## Coactosin-like 1 (cotl1) in Danio rerio

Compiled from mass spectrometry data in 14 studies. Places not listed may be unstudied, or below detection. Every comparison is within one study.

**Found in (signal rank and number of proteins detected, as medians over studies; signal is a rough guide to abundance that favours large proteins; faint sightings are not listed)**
- larval trunk: rank 100 of 5700 (1 study)
- eye: rank 200 of 2700 (1 study)
- larva: rank 300 of 6000 (1 study)
- endothelial cells: rank 210 of 2000 (1 study)
- gut: rank 120 of 480 (1 study)
- embryo: rank 440 of 3800 (3 studies, 360 to 460)
- atrium: rank 850 of 5300 (1 study)
- testis: rank 410 of 1100 (1 study)
- PAC2 cells: rank 1000 of 6400 (1 study)
- sperm: rank 870 of 4700 (1 study)
- medulla oblongata: rank 320 of 580 (1 study)
- liver: rank 1200 of 5200 (1 study)
- ventricle: rank 1400 of 5000 (1 study)

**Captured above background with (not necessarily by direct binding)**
- BONCAT (DBCO-agarose click) pull-downs from whole zebrafish larvae; AHA-labeled (4 mM, 48 h) vs unlabeled control: 4.2x (n=3)